Title: HDHD2 (Haloacid dehalogenase like hydrolase domain containing 2) in Chlorocebus sabaeus

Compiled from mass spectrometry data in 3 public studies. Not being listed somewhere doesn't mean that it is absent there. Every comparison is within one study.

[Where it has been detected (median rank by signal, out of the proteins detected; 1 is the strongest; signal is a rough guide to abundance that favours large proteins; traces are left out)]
- COS-7 cells	rank 2800 of 7900 (1 study)
- Vero E6 cells (Chlorocebus sabaeus with Severe acute respiratory syndrome coronavirus 2)	rank 2800 of 5300 (2 studies, 1800 to 3700)
- Vero E6 cells	rank 3900 of 6100 (1 study)